Title: CSH1, Chorionic somatomammotropin hormone 1 in Homo sapiens

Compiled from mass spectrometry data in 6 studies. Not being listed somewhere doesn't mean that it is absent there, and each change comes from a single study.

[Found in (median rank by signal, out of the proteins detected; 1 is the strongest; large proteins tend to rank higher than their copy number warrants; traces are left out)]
* placenta [rank 15 of 2500 (1 study)]
* chorionic villi [rank 37 of 770 (1 study)]

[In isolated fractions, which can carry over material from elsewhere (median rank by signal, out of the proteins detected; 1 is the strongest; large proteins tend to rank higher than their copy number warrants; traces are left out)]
* placenta, extracellular matrix [rank 200 of 1100 (1 study)]
* saliva, extracellular vesicles [rank 340 of 1100 (1 study)]

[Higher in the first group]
* albumin-depleted amniotic fluid from pregnant women; about 31-33 weeks vs about 20 weeks of gestation: 1.9× (n=7)
* albumin-depleted amniotic fluid from pregnant women; about 31-33 weeks vs about 26 weeks of gestation: 1.9× (n=7)
* bioprinted 3D vascularized placenta barrier tissue models made from primary human trophoblasts and stroma cells; late-stage vs early-stage model: quantified only in Late primary (n=3)